== Danio rerio p33monox, Putative monooxygenase p33MONOX ==

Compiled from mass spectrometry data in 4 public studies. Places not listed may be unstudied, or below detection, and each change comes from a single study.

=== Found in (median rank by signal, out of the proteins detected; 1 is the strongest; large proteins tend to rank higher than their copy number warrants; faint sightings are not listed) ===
- retina — rank 620 of 1300 (1 study)
- embryo — rank 1700 of 3800 (1 study)
- liver — rank 2300 of 5200 (1 study)
- larva — rank 3900 of 6000 (1 study)